## Phenylalanine--tRNA ligase, mitochondrial (MSF1), Candida albicans [Q5AD28]

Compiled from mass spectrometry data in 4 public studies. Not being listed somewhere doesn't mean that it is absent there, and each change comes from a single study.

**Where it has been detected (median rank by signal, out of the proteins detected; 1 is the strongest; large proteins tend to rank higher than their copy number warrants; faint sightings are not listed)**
  cultured cells; rank 1700 of 3800 (2 studies, 1400 to 1900)
  bone marrow-derived macrophages (Mus musculus with Candida albicans); rank 5900 of 9300 (1 study)

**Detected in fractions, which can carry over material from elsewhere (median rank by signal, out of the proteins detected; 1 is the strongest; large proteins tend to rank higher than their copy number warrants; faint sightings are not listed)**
  cultured cells, mitochondria; rank 400 of 2000 (1 study)